# Protein composition of myelin purified from adult zebrafish brain (1 to 242 of 485)

Myelin was biochemically purified from the brains of adult zebrafish by sucrose density gradient centrifugation and analysed by label-free data-independent mass spectrometry. Myelin is the lipid-rich membrane that oligodendrocytes wrap around axons in the central nervous system to speed nerve conduction. Fish myelin differs from mammalian myelin: its main adhesion protein is P0 (MPZ) rather than PLP, and it contains proteins with no mouse counterpart, such as the dehydrogenase 36K, claudin K and Zwilling.

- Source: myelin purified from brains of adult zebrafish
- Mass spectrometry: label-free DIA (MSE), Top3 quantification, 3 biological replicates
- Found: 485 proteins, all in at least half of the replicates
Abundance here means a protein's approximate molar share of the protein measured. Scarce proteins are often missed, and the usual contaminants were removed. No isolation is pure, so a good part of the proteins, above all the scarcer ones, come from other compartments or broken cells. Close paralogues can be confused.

| Symbol | Name | Share (%) | Found in |
| --- | --- | --- | --- |
| mbpa | Myelin basic protein a | 18 | 3/3 |
| cd59 | UPAR/Ly6 domain-containing protein | 10 | 3/3 |
| mpz | Ig-like domain-containing protein | 7.3 | 3/3 |
| ENSDARG00000110858 | Ig-like domain-containing protein | 6.7 | 3/3 |
| flj13639 |  | 5.2 | 3/3 |
| tubb4b | Tubulin beta chain | 3.1 | 3/3 |
| tuba1c | Tubulin alpha chain | 2.8 | 3/3 |
| plp1b | DMalpha2b | 2.4 | 3/3 |
| tuba2 | Tubulin alpha chain | 1.8 | 3/3 |
| ZFIN:ZDB-GENE-030131-7741 | Tubulin beta chain | 1.7 | 3/3 |
| tuba8l4 | Tubulin alpha chain | 1.4 | 3/3 |
| tubb2b | Tubulin beta chain | 1.4 | 3/3 |
| actbb | Actin, cytoplasmic 2 | 1.2 | 3/3 |
| ZFIN:ZDB-GENE-030131-9669 | IF rod domain-containing protein | 0.99 | 3/3 |
| stxbp6l | V-SNARE coiled-coil homology domain-containing protein | 0.87 | 3/3 |
| gapdh-2 | Glyceraldehyde-3-phosphate dehydrogenase 2 | 0.84 | 3/3 |
| ZFIN:ZDB-GENE-060929-220 | Tubulin beta chain | 0.83 | 3/3 |
| tuba1b | Tubulin alpha chain | 0.73 | 3/3 |
| tuba7l | Tubulin alpha chain | 0.67 | 3/3 |
| atp1a3b | Sodium/potassium-transporting ATPase subunit alpha | 0.59 | 3/3 |
| mbpb | Myelin basic protein b | 0.57 | 3/3 |
| tubb2 | Tubulin beta chain | 0.55 | 3/3 |
| inab | IF rod domain-containing protein | 0.54 | 3/3 |
| atp5f1b | ATP synthase subunit beta | 0.54 | 3/3 |
| cldnk | Claudin | 0.43 | 3/3 |
| ZFIN:ZDB-GENE-040426-2879 | Tubulin beta chain | 0.43 | 3/3 |
| ckbb | Brain-subtype creatine kinase | 0.43 | 3/3 |
| nefma | Neurofilament_ medium polypeptide a | 0.42 | 3/3 |
| slc25a5 | Solute carrier family 25 alpha_ member 5 | 0.4 | 3/3 |
| atp5fa1 | ATP synthase subunit alpha | 0.39 | 3/3 |
| atp1a3a | Sodium/potassium-transporting ATPase subunit alpha | 0.36 | 3/3 |
| epd | Ependymin | 0.35 | 3/3 |
| stxbp1a | Syntaxin-binding protein 1a | 0.33 | 3/3 |
| zwi | Zwilling A | 0.32 | 3/3 |
| mag | Myelin-associated glycoprotein | 0.32 | 3/3 |
| gnal | Guanine nucleotide-binding protein (G protein)_ alpha-activating activity polypeptide_ olfactory type | 0.32 | 3/3 |
| vdac3 | Voltage-dependent anion channel 3 | 0.31 | 3/3 |
| mdh2 | Malate dehydrogenase | 0.3 | 3/3 |
| gnb1 | Guanine nucleotide-binding protein G(I)/G(S)/G(T) subunit beta-1 | 0.28 | 3/3 |
| tspan2a | Tetraspanin | 0.28 | 3/3 |
| nefla | IF rod domain-containing protein | 0.26 | 3/3 |
| aldocb | Fructose-bisphosphate aldolase C-B | 0.25 | 3/3 |
| nme2b.1 | Nucleoside diphosphate kinase | 0.25 | 3/3 |
| atp1b2a | Sodium/potassium-transporting ATPase subunit beta | 0.23 | 3/3 |
| glula | Glutamine synthetase | 0.22 | 3/3 |
| si:ch211-114n24.6 | Tubulin alpha chain | 0.21 | 3/3 |
| ckmt1 | Ckmt1 protein | 0.2 | 3/3 |
| gnao1a | Guanine nucleotide-binding protein (G protein)_ alpha-activating activity polypeptide O_ a | 0.19 | 3/3 |
| gfap | Glial fibrillary acidic protein | 0.18 | 3/3 |
| atp1b1b | Sodium/potassium-transporting ATPase subunit beta | 0.18 | 3/3 |
| ldhba | L-lactate dehydrogenase B-A chain | 0.18 | 3/3 |
| s100b | S100 calcium-binding protein_ beta (neural) | 0.18 | 3/3 |
| plp2 | MARVEL domain-containing protein | 0.18 | 3/3 |
| eno1a | Enolase 1a_ (alpha) | 0.17 | 3/3 |
| tuba8l2 | Tubulin alpha chain | 0.17 | 3/3 |
| dpysl5a | Amidohydro-rel domain-containing protein | 0.16 | 3/3 |
| cfl1 | ADF-H domain-containing protein | 0.16 | 3/3 |
| gpm6ab | Glycoprotein M6Ab | 0.15 | 3/3 |
| vim | IF rod domain-containing protein | 0.15 | 3/3 |
| pkma | Pyruvate kinase | 0.15 | 3/3 |
| mt-co2 | Cytochrome c oxidase subunit 2 | 0.15 | 3/3 |
| mdh1aa | Malate dehydrogenase | 0.15 | 3/3 |
| vdac2 | Vdac2 protein | 0.14 | 3/3 |
| stx1b | t-SNARE coiled-coil homology domain-containing protein | 0.14 | 3/3 |
| dpysl3 | Dihydropyrimidinase-related protein 3 | 0.13 | 3/3 |
| nsfa | N-ethylmaleimide-sensitive factor | 0.13 | 3/3 |
| vat1 | Synaptic vesicle membrane protein VAT-1 homolog | 0.13 | 3/3 |
| slc1a2b | Amino acid transporter | 0.13 | 3/3 |
| aco2 | Aconitate hydratase_ mitochondrial | 0.13 | 3/3 |
| krt8 | Keratin, type II cytoskeletal 8 | 0.12 | 3/3 |
| slc25a6 | Solute carrier family 25 member 6 | 0.12 | 3/3 |
| vdac1 | Vdac1 protein | 0.12 | 3/3 |
| atp5po | ATP synthase oligomycin sensitivity conferral protein | 0.12 | 3/3 |
| ywhaba | 14-3-3 protein beta/alpha-A | 0.11 | 3/3 |
| si:dkeyp-77h1.4 | Si:dkeyp-77h1.4 | 0.11 | 3/3 |
| idh2 | Iso_dh domain-containing protein | 0.11 | 3/3 |
| gnao1b | Guanine nucleotide-binding protein (G protein)_ alpha-activating activity polypeptide O_ b | 0.11 | 3/3 |
| si:dkey-33c12.3 | IF rod domain-containing protein | 0.11 | 3/3 |
| slc25a3b | Solute carrier family 25 member 3b | 0.11 | 3/3 |
| got2b | Aspartate aminotransferase | 0.11 | 3/3 |
| glipr2l | SCP domain-containing protein | 0.11 | 3/3 |
| ppiab | Peptidyl-prolyl cis-trans isomerase | 0.11 | 3/3 |
| tuba1a | Tubulin alpha chain | 0.11 | 3/3 |
| gnb1b | WD_REPEATS_REGION domain-containing protein | 0.1 | 3/3 |
| tubb5 | Tubulin beta chain | 0.1 | 3/3 |
| hbaa2 | GLOBIN domain-containing protein | 0.1 | 3/3 |
| calm2a | Calmodulin | 0.1 | 3/3 |
| cldn19 | Claudin | 0.099 | 3/3 |
| cd81a | Tetraspanin | 0.096 | 3/3 |
| ZFIN:ZDB-GENE-070209-50 | IF rod domain-containing protein | 0.093 | 3/3 |
| ldha | L-lactate dehydrogenase A chain | 0.093 | 3/3 |
| atp5pd | ATP synthase subunit d_ mitochondrial | 0.092 | 3/3 |
| atp1a1b | Sodium/potassium-transporting ATPase subunit alpha | 0.091 | 3/3 |
| neflb | IF rod domain-containing protein | 0.091 | 3/3 |
| nnt | Nicotinamide nucleotide transhydrogenase | 0.09 | 3/3 |
| krt94 | IF rod domain-containing protein | 0.088 | 2/3 |
| cahz | Carbonic anhydrase | 0.088 | 3/3 |
| gnb4b | WD_REPEATS_REGION domain-containing protein | 0.088 | 3/3 |
| si:ch211-156l18.7 | IF rod domain-containing protein | 0.087 | 2/3 |
| ninj2 | Ninjurin 2 | 0.085 | 3/3 |
| dpysl2b | Amidohydro-rel domain-containing protein | 0.084 | 3/3 |
| cyc1 | Cytochrome c domain-containing protein | 0.082 | 3/3 |
| atp1b3b | Sodium/potassium-transporting ATPase subunit beta | 0.082 | 3/3 |
| hspa8 | Heat shock cognate 71 kDa protein | 0.081 | 3/3 |
| atp6v1b2 | Vacuolar proton pump subunit B | 0.081 | 3/3 |
| slc44a1b | Solute carrier family 44 member 1b | 0.081 | 3/3 |
| uqcrc1 | Ubiquinol-cytochrome c reductase core protein 1 | 0.08 | 3/3 |
| gpm6aa | Glycoprotein M6Aa | 0.078 | 3/3 |
| si:ch211-113g11.6 |  | 0.077 | 3/3 |
| pygmb | Alpha-1_4 glucan phosphorylase | 0.077 | 3/3 |
| eno2 | Eno2 protein | 0.076 | 3/3 |
| eef1a2 | Elongation factor 1-alpha | 0.076 | 2/3 |
| rap1aa | RAP1A_ member of RAS oncogene family | 0.076 | 3/3 |
| cd82a | Tetraspanin | 0.074 | 3/3 |
| atp1a1a.1 | Sodium/potassium-transporting ATPase subunit alpha | 0.074 | 3/3 |
| atp5f1c | ATP synthase subunit gamma | 0.074 | 3/3 |
| si:ch211-113a14.11 |  | 0.073 | 3/3 |
| ywhae1 | 14_3_3 domain-containing protein | 0.073 | 3/3 |
| pdhb | Pyruvate dehydrogenase E1 component subunit beta | 0.072 | 3/3 |
| abat | 4-aminobutyrate aminotransferase | 0.072 | 3/3 |
| pfkpa | ATP-dependent 6-phosphofructokinase | 0.072 | 3/3 |
| gng5 | Guanine nucleotide-binding protein subunit gamma | 0.071 | 3/3 |
| ba2 | Hemoglobin subunit beta-2 | 0.069 | 3/3 |
| sptan1 | Spectrin alpha_ non-erythrocytic 1 | 0.069 | 3/3 |
| hsc70 | Heat shock cognate 70 | 0.069 | 3/3 |
| tubb6 | Tubulin beta chain | 0.068 | 3/3 |
| cs | Citrate synthase, mitochondrial | 0.068 | 3/3 |
| ppiaa | Peptidyl-prolyl cis-trans isomerase | 0.067 | 3/3 |
| atp1b4 | Sodium/potassium-transporting ATPase subunit beta | 0.067 | 3/3 |
| dpysl2a | Amidohydro-rel domain-containing protein | 0.067 | 3/3 |
| eef1a | Elongation factor 1-alpha | 0.067 | 3/3 |
| cox6a1 | Cytochrome c oxidase subunit 6A_ mitochondrial | 0.066 | 2/3 |
| got1 | Aspartate aminotransferase | 0.066 | 3/3 |
| tpi1b | Triosephosphate isomerase B | 0.062 | 3/3 |
| uqcrc2b | Ubiquinol-cytochrome c reductase core protein 2b | 0.061 | 3/3 |
| acta1b | Actin | 0.061 | 2/3 |
| cox4i1 | Cytochrome c oxidase subunit 4I1 | 0.061 | 2/3 |
| arf3a | ADP-ribosylation factor 3a | 0.061 | 3/3 |
| cltca | Clathrin heavy chain | 0.06 | 3/3 |
| fh | Fumarate hydratase, mitochondrial | 0.06 | 3/3 |
| arf2a | ADP-ribosylation factor 2 | 0.058 | 3/3 |
| nsfb | N-ethylmaleimide-sensitive factor b | 0.058 | 3/3 |
| atp6v1e1b | ATPase H+-transporting V1 subunit E1b | 0.058 | 3/3 |
| nefmb | IF rod domain-containing protein | 0.057 | 3/3 |
| vsnl1b | Visinin-like 1b | 0.057 | 3/3 |
| gstp1 | Glutathione S-transferase pi | 0.057 | 3/3 |
| ywhaqb | 14_3_3 domain-containing protein | 0.057 | 3/3 |
| sypa | MARVEL domain-containing protein | 0.057 | 3/3 |
| atp2b4 | Calcium-transporting ATPase | 0.056 | 3/3 |
| hist1h4l | Histone H4 | 0.056 | 3/3 |
| rtn1b | Reticulon | 0.056 | 3/3 |
| rtn3 | Reticulon | 0.056 | 3/3 |
| basp1 | Brain acid soluble protein 1 homolog | 0.055 | 3/3 |
| gstr | Glutathione S-transferase rho | 0.055 | 3/3 |
| krt4 | IF rod domain-containing protein | 0.054 | 3/3 |
| hbba2 | GLOBIN domain-containing protein | 0.054 | 3/3 |
| tppp2 | Tubulin polymerization-promoting protein family member 2 | 0.054 | 3/3 |
| hspa8b | Si:dkey-4p15.3 | 0.053 | 3/3 |
| eef1a1a | Elongation factor 1-alpha | 0.053 | 3/3 |
| pdha1a | Pyruvate dehydrogenase E1 component subunit alpha | 0.052 | 3/3 |
| hk1 | Hexokinase 1 | 0.052 | 3/3 |
| syn1 | Synapsin I | 0.052 | 3/3 |
| glulb | Glutamine synthetase | 0.052 | 3/3 |
| pgk1 | Phosphoglycerate kinase | 0.052 | 3/3 |
| napba | N-ethylmaleimide-sensitive factor attachment protein_ beta a | 0.051 | 3/3 |
| actc1b | Actin alpha cardiac muscle 1b | 0.051 | 3/3 |
| uqcrc2a | Ubiquinol-cytochrome c reductase core protein 2a | 0.05 | 3/3 |
| gpia | Glucose-6-phosphate isomerase | 0.05 | 3/3 |
| mt-atp6 | ATP synthase F(0) complex subunit a | 0.05 | 2/3 |
| slc25a11 | Solute carrier family 25 member 11 | 0.05 | 3/3 |
| gapdh | Glyceraldehyde-3-phosphate dehydrogenase | 0.05 | 3/3 |
| vtg7 | Vitellogenin domain-containing protein | 0.05 | 2/3 |
| aldoaa | Fructose-bisphosphate aldolase | 0.049 | 3/3 |
| dldh | Dihydrolipoyl dehydrogenase | 0.049 | 3/3 |
| sfxn3 | Sidoreflexin | 0.049 | 3/3 |
| hpx | Hemopexin | 0.048 | 3/3 |
| gdi1 | Rab GDP dissociation inhibitor | 0.048 | 3/3 |
| nfasca | Neurofascin homolog (chicken) a | 0.048 | 3/3 |
| gnb4a | WD_REPEATS_REGION domain-containing protein | 0.048 | 3/3 |
| rac3b | Rac family small GTPase 3b | 0.048 | 3/3 |
| sptbn1 | Spectrin beta chain | 0.047 | 3/3 |
| tktb | Transket_pyr domain-containing protein | 0.047 | 3/3 |
| cyc | Cytochrome c | 0.047 | 3/3 |
| slc25a12 | Solute carrier family 25 member 12 | 0.047 | 3/3 |
| uba52 | Ubiquitin-like domain-containing protein | 0.045 | 2/3 |
| ywhag1 | 14-3-3 protein gamma-1 | 0.045 | 3/3 |
| inaa | IF rod domain-containing protein | 0.045 | 3/3 |
| dynll2b | Dynein light chain | 0.045 | 3/3 |
| gnb2 | WD_REPEATS_REGION domain-containing protein | 0.044 | 3/3 |
| ywhah | 14_3_3 domain-containing protein | 0.044 | 3/3 |
| atp6v1aa | ATPase H+-transporting V1 subunit Aa | 0.044 | 3/3 |
| dlat | Acetyltransferase component of pyruvate dehydrogenase complex | 0.043 | 3/3 |
| hspa12a | Heat shock protein 12A | 0.043 | 3/3 |
| rhoab | Rho-related GTP-binding protein RhoA-B | 0.043 | 2/3 |
| sdha | Succinate dehydrogenase [ubiquinone] flavoprotein subunit, mitochondrial | 0.043 | 3/3 |
| ralab | V-ral simian leukemia viral oncogene homolog Ab (ras-related) | 0.043 | 3/3 |
| hspd1 | Heat shock 60 protein 1 | 0.042 | 3/3 |
| map1ab | Microtubule-associated protein 1Ab | 0.041 | 3/3 |
| dpysl4 | Amidohydro-rel domain-containing protein | 0.041 | 3/3 |
| pacsin1a | Protein kinase C and casein kinase substrate in neurons 1a | 0.041 | 3/3 |
| vamp3 | V-SNARE coiled-coil homology domain-containing protein | 0.041 | 3/3 |
| vsnl1a | Si:dkey-30j22.11 | 0.04 | 3/3 |
| rac1a | Rac family small GTPase 1a | 0.04 | 3/3 |
| ndufa10 | NADH dehydrogenase [ubiquinone] 1 alpha subcomplex subunit 10_ mitochondrial | 0.04 | 3/3 |
| zgc:56235 | Non-selective voltage-gated ion channel VDAC3 | 0.04 | 3/3 |
| kcnab2a | Aldo_ket_red domain-containing protein | 0.04 | 3/3 |
| cltcb | Clathrin heavy chain | 0.039 | 3/3 |
| cox6c | COX6C domain-containing protein | 0.039 | 3/3 |
| got2a | Aspartate aminotransferase, mitochondrial | 0.039 | 3/3 |
| tuba8l3 | Tubulin alpha chain | 0.039 | 3/3 |
| gsto1 | Glutathione S-transferase omega 1 | 0.039 | 3/3 |
| snap91b | ENTH domain-containing protein | 0.039 | 3/3 |
| cdc42 | Cell division cycle 42 | 0.038 | 3/3 |
| ogdha | Transket_pyr domain-containing protein | 0.038 | 3/3 |
| gnai2a | Guanine nucleotide binding protein (G protein)_ alpha inhibiting activity polypeptide 2 | 0.038 | 3/3 |
| rtn1a | Reticulon | 0.037 | 3/3 |
| dnm1a | Dynamin 1a | 0.037 | 3/3 |
| dnm3a | Dynamin 3a | 0.037 | 3/3 |
| cap1 | Adenylyl cyclase-associated protein | 0.037 | 3/3 |
| prdx5 | Peroxiredoxin | 0.037 | 3/3 |
| dpysl5b | Amidohydro-rel domain-containing protein | 0.037 | 3/3 |
| gna13b | Guanine nucleotide-binding protein (G protein)_ alpha 13b | 0.037 | 3/3 |
| prdx3 | Thioredoxin domain-containing protein | 0.037 | 3/3 |
| rac3a | Rac family small GTPase 3a | 0.037 | 3/3 |
| zdhhc20a | Palmitoyltransferase ZDHHC20-A | 0.036 | 3/3 |
| atp5pb | ATP synthase peripheral stalk-membrane subunit b | 0.035 | 2/3 |
| phb | Prohibitin | 0.035 | 3/3 |
| si:ch211-165b10.3 |  | 0.035 | 3/3 |
| ywhabl | 14_3_3 domain-containing protein | 0.035 | 3/3 |
| ap2a1 | AP-2 complex subunit alpha | 0.034 | 3/3 |
| atp1b2b | Sodium/potassium-transporting ATPase subunit beta | 0.034 | 3/3 |
| ap2b1 | AP complex subunit beta | 0.034 | 3/3 |
| ndufs7 | Oxidored_q6 domain-containing protein | 0.034 | 3/3 |
| anxa13 | Annexin | 0.034 | 3/3 |
| eef2b | Tr-type G domain-containing protein | 0.034 | 3/3 |
| apoa1b | Apolipoprotein A-Ib | 0.033 | 3/3 |
| krt91 | IF rod domain-containing protein | 0.033 | 2/3 |
| ndrg4 | NDRG family member 4 | 0.033 | 3/3 |
| atp2b2 | Calcium-transporting ATPase | 0.032 | 3/3 |
| hsp70.2 | Heat shock cognate 70-kd protein_ tandem duplicate 2 | 0.032 | 2/3 |
| ppp2r1ba | Protein phosphatase 2_ regulatory subunit A_ beta a | 0.032 | 3/3 |
| ENSDARG00000100145 | Dynamin-type G domain-containing protein | 0.032 | 3/3 |

Myelin basic protein a, the complement inhibitor CD59 and myelin protein zero lead the list; further down come the PLP-family protein DMalpha2b, claudin K, Zwilling A, MAG and tetraspanin 2a. Values are molar shares of the total detected protein, not amounts, which places small proteins such as MBP and CD59 higher than a ranking by mass would. Tubulins, neurofilaments and neuronal Na/K-ATPase alpha-3 subunits reflect axonal material that co-purifies with myelin.